**Putative conserved protein (LPU83_0371) in Rhizobium favelukesii [W6R523]**

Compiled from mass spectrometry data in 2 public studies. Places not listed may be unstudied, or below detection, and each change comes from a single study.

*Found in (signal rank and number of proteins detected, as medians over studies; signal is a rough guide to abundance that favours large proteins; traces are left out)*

• cultured cells: #920 of 3300 (1 study)

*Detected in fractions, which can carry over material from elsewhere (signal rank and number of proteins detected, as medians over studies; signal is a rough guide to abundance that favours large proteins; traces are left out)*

• cultured cells, culture medium: #99 of 1000 (1 study)
• cultured cells, cytosol: #430 of 1800 (1 study)